== MBF1C Multiprotein-bridging factor 1c in Arabidopsis thaliana [Q9LV58] ==

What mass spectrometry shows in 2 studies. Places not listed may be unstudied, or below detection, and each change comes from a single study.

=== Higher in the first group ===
- heat acclimation (37 °C, 4.5 h) vs control 22 °C, wild type — wild-type Arabidopsis thaliana seedlings — 20-fold (n=3)
- heat acclimation (37 °C, 4.5 h) vs control 22 °C, rof1 rof2 double mutant — rof1 rof2 double mutant Arabidopsis thaliana seedlings — quantified only in double heat (n=3)
- nitrogen starvation vs control with nitrogen — Arabidopsis thaliana Col-0 plants — quantified only in nitrogen starvation (n=4)
- nitrogen starvation vs control with nitrogen, in atg5 knockout — Arabidopsis thaliana plants — quantified only in atg5 N starvation (n=4)
- nitrogen starvation vs control with nitrogen, in atg7 knockout — Arabidopsis thaliana plants — quantified only in atg7 N starvation (n=4)
- nitrogen starvation vs control with nitrogen, in atg8 nine-gene mutant — Arabidopsis thaliana plants — quantified only in atg8 N starvation (n=4)